**Rhizobium favelukesii fabZ – 3-hydroxyacyl-[acyl-carrier-protein] dehydratase FabZ**

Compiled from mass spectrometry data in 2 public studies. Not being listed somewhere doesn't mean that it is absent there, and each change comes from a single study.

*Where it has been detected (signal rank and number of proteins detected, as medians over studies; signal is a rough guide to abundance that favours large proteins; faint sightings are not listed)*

• cultured cells	no. 260 of 3300 (1 study)

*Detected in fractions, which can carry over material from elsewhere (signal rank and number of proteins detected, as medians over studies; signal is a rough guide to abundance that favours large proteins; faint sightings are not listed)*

• cultured cells, cytosol	no. 430 of 1800 (1 study)
• cultured cells, membranes	no. 740 of 2800 (1 study)